== LGI1 (Leucine-rich glioma-inactivated protein 1), Macaca mulatta ==

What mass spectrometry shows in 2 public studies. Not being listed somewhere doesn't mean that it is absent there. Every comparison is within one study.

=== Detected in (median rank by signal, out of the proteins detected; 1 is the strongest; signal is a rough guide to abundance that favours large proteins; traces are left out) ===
  superior temporal gyrus  rank 760 of 6000 (1 study)
  frontal pole  rank 1000 of 6000 (1 study)
  hippocampus  rank 1000 of 5800 (1 study)
  supramarginal gyrus  rank 1100 of 6200 (1 study)
  dorsolateral prefrontal cortex  rank 540 of 1100 (1 study)
  hypothalamus  rank 1500 of 6100 (1 study)
  primary visual cortex  rank 780 of 1200 (1 study)